Uncharacterized protein (TCDM_02171) in Trypanosoma cruzi

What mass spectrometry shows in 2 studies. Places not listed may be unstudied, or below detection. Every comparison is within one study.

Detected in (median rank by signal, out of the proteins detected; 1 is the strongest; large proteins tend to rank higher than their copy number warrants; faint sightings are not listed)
* cultured cells [rank 2200 of 3700 (1 study)]

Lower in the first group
* metacyclic trypomastigotes vs epimastigotes — Trypanosoma cruzi Sylvio X10 metacyclic trypomastigotes purified from culture vs Trypanosoma cruzi Sylvio X10 epimastigotes from axenic culture — 1.7x (n=4)
* cell-derived trypomastigotes vs epimastigotes — Trypanosoma cruzi Sylvio X10 cell culture-derived trypomastigotes from infected H9-C2 cardiomyocyte cultures vs Trypanosoma cruzi Sylvio X10 epimastigotes from axenic culture — 1.6x (n=4)